GOLT1B – Golgi transport 1B, Equus caballus [A0A9L0RSQ5]

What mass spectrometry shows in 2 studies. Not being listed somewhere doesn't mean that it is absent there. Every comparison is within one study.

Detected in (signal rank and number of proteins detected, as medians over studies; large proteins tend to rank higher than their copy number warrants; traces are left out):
* myofibroblasts — #2200 of 3200 (1 study)
* deep digital flexor tendon — #2700 of 3900 (1 study)
* superficial digital flexor tendon — #3100 of 4600 (1 study)